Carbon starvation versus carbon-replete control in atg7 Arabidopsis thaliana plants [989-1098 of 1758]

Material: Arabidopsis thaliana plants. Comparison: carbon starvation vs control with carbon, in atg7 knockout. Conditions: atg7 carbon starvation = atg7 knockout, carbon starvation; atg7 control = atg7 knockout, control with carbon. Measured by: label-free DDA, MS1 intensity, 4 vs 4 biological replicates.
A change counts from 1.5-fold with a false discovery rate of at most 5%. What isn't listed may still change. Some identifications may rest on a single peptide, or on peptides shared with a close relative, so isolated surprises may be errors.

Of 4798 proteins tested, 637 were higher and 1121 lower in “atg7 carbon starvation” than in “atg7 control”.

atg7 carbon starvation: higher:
gene	name	fold	same direction in
At5g14680	Adenine nucleotide alpha hydrolases-like superfamily protein	1.7-fold	4/4
At3g08960	ARM repeat superfamily protein	1.7-fold	4/4
CSY3	Citrate synthase 3, peroxisomal	1.7-fold	4/4
At4g03200	Uncharacterized protein At4g03200	1.7-fold	4/4
AT5G64670.1		1.7-fold	4/4
PBC2	Proteasome subunit beta type-3-B	1.7-fold	4/4
PER22	Peroxidase 22	1.7-fold	4/4
AIG2LB	AIG2-like protein B	1.7-fold	4/4
At4g37340	cytochrome P450, family 81, subfamily D, polypeptide 3	1.7-fold	4/4
UGT71B7	UDP-glycosyltransferase 71B7	1.7-fold	4/4
CAT2	Catalase-2	1.7-fold	4/4
MOS14	Transportin MOS14	1.7-fold	4/4
FLR1	Leucine-rich repeat protein FLOR 1	1.7-fold	3/3
ORP3C	Oxysterol-binding protein-related protein 3C	1.7-fold	4/4
MLP43	MLP-like protein 43	1.7-fold	4/4
UGT85A2	UDP-glycosyltransferase 85A2	1.7-fold	4/4
At1g64710	Alcohol dehydrogenase-like 4	1.7-fold	4/4
AT4G10030.1	Alpha/beta hydrolase domain 11	1.7-fold	4/4
At5g08300	Succinate--CoA ligase [ADP-forming] subunit alpha-1, mitochondrial	1.7-fold	4/4
At5g49555	Pyridine nucleotide-disulfide oxidoreductase domain-containing protein 2	1.7-fold	4/4
At5g39080	Uncharacterized protein	1.7-fold	4/4
PAP4	Purple acid phosphatase 4	1.7-fold	4/4
SBP1	Selenium-binding protein 1	1.7-fold	4/4
At3g26760	Alcohol dehydrogenase-like protein	1.7-fold	4/4
PEX11E	Peroxisomal membrane protein 11E	1.7-fold	4/4
At5g13980	Probable alpha-mannosidase At5g13980	1.7-fold	4/4
At5g14450	GDSL esterase/lipase At5g14450	1.7-fold	4/4
TOPP4	Serine/threonine-protein phosphatase PP1 isozyme 4	1.7-fold	4/4
PIP	Proline iminopeptidase	1.7-fold	4/4
At5g66530	glucose-6-phosphate 1-epimerase	1.7-fold	4/4
At4g12790	GPN-loop GTPase 3	1.7-fold	4/4
PRXIIF	Peroxiredoxin-2F, mitochondrial	1.7-fold	4/4
BFRUCT3	Acid beta-fructofuranosidase 3, vacuolar	1.7-fold	4/4
SKP1B	SKP1-like protein 1B	1.7-fold	4/4
At4g16260	Probable glucan endo-1,3-beta-glucosidase At4g16260	1.7-fold	4/4
PER21	Peroxidase 21	1.6-fold	4/4
KIP	Protein KINKY POLLEN	1.6-fold	4/4
ADF2	Actin-depolymerizing factor 2	1.6-fold	4/4
RIN1	RuvB-like protein 1	1.6-fold	4/4
SAR1B	Small COPII coat GTPase SAR1B	1.6-fold	4/4
At4g21580	Enoyl reductase (ER) domain-containing protein	1.6-fold	4/4
UGT71C3	UDP-glycosyltransferase 71C3	1.6-fold	4/4
At4g20830	Berberine bridge enzyme-like 19	1.6-fold	4/4
VPS9A	Vacuolar protein sorting-associated protein 9A	1.6-fold	4/4
RPP2A	Large ribosomal subunit protein P2z	1.6-fold	4/4
At5g66550	Maf-like protein	1.6-fold	4/4
SUS4	Sucrose synthase 4	1.6-fold	4/4
CUTA	Protein CutA, chloroplastic	1.6-fold	4/4
NSP1	Thiohydroximate-O-sulfate sulfur/sulfate-lyase (nitrile-forming) NSP1	1.6-fold	4/4
HAT	Zinc finger BED domain-containing protein DAYSLEEPER	1.6-fold	4/4
BAM5	Beta-amylase 5	1.6-fold	4/4
rpoA	DNA-directed RNA polymerase subunit alpha	1.6-fold	4/4
PRN2	Pirin-like protein 2	1.6-fold	4/4
At3g15020	Malate dehydrogenase 2, mitochondrial	1.6-fold	4/4
TGG1	Myrosinase 1	1.6-fold	4/4

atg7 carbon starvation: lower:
gene	protein	fold	same direction in
At2g36145	Expressed protein	2.6-fold	4/4
PPI1	Proton pump-interactor 1	2.6-fold	4/4
TIC	Protein TIME FOR COFFEE	2.6-fold	4/4
petC	Cytochrome b6-f complex iron-sulfur subunit, chloroplastic	2.6-fold	4/4
At1g52600	Signal peptidase complex catalytic subunit SEC11	2.6-fold	4/4
GGH1	Gamma-glutamyl hydrolase 1	2.6-fold	4/4
MTV1	Protein MODIFIED TRANSPORT TO THE VACUOLE 1	2.6-fold	4/4
ENODL19	Early nodulin-like protein 19	2.6-fold	4/4
SPR1	Protein SPIRAL1	2.6-fold	4/4
At1g17220	Translation initiation factor IF-2, chloroplastic	2.6-fold	4/4
CJD1	Protein CHLOROPLAST J-LIKE DOMAIN 1, chloroplastic	2.5-fold	2/2
SK2	Shikimate kinase 2, chloroplastic	2.5-fold	4/4
B'BETA	Serine/threonine protein phosphatase 2A 57 kDa regulatory subunit B' beta isoform	2.5-fold	4/4
ZFWD2	Zinc finger CCCH domain-containing protein 63	2.5-fold	4/4
APL3	Glucose-1-phosphate adenylyltransferase large subunit 3, chloroplastic	2.5-fold	4/4
GLL23	Inactive GDSL esterase/lipase-like protein 23	2.5-fold	4/4
ADK	Adenylate kinase 1, chloroplastic	2.5-fold	4/4
TOM5	Mitochondrial import receptor subunit TOM5 homolog	2.5-fold	4/4
CGS1	Cystathionine gamma-synthase 1, chloroplastic	2.5-fold	4/4
PUX9	Plant UBX domain-containing protein 9	2.5-fold	4/4
At1g53345	DHHA1 domain protein	2.5-fold	4/4
NRP2	NAP1-related protein 2	2.5-fold	4/4
SPK1	Guanine nucleotide exchange factor SPIKE 1	2.5-fold	4/4
BCAT3	Branched-chain-amino-acid aminotransferase 3, chloroplastic	2.5-fold	4/4
NIH	DExH-box ATP-dependent RNA helicase DExH2	2.5-fold	2/2
ECA4	Calcium-transporting ATPase 4, endoplasmic reticulum-type	2.5-fold	4/4
HMGB4	High mobility group B protein 4	2.5-fold	4/4
GATL1	Probable galacturonosyltransferase-like 1	2.5-fold	4/4
ABCI7	Protein ABCI7, chloroplastic	2.5-fold	4/4
CP33	RNA-binding protein CP33, chloroplastic	2.5-fold	4/4
At1g33810	Uncharacterized protein	2.5-fold	4/4
LFNR1	Ferredoxin--NADP reductase, leaf isozyme 1, chloroplastic	2.5-fold	4/4
At3g46280	Uncharacterized protein At3g46280	2.5-fold	4/4
At2g25430	Putative clathrin assembly protein At2g25430	2.5-fold	4/4
AT3G52660.2		2.5-fold	4/4
At5g18230	Uncharacterized protein At5g18230	2.5-fold	4/4
NAGS2	Probable amino-acid acetyltransferase NAGS2, chloroplastic	2.4-fold	3/3
BXL7	Probable beta-D-xylosidase 7	2.4-fold	4/4
At4g09040	Uncharacterized protein AT4g09040	2.4-fold	4/4
At1g09150	(thale cress) hypothetical protein	2.4-fold	4/4
ASK4	SKP1-like protein 4	2.4-fold	4/4
BHLH125	Transcription factor bHLH125	2.4-fold	4/4
At4g31530	Relaxation of qH	2.4-fold	4/4
At3g45310	Thiol protease aleurain-like	2.4-fold	4/4
ABCI6	ABC transporter I family member 6, chloroplastic	2.4-fold	4/4
At4g32130	ER membrane protein complex subunit 7 homolog	2.4-fold	4/4
At5g05960	AT5G05960 protein	2.4-fold	4/4
RNR1	Ribonuclease II, chloroplastic/mitochondrial	2.4-fold	4/4
At3g52390	At3g52390	2.4-fold	4/4
IMP1B	Mitochondrial ATP-independent inner membrane protease subunit 2	2.4-fold	4/4
PAE3	Pectin acetylesterase 3	2.4-fold	4/4
OVA3	Glutamate--tRNA ligase, chloroplastic/mitochondrial	2.4-fold	4/4
At1g33780	Electron transporter, putative (DUF179)	2.4-fold	4/4
SQD1	UDP-sulfoquinovose synthase, chloroplastic	2.4-fold	4/4
At5g26880	AGAMOUS-like 26	2.4-fold	4/4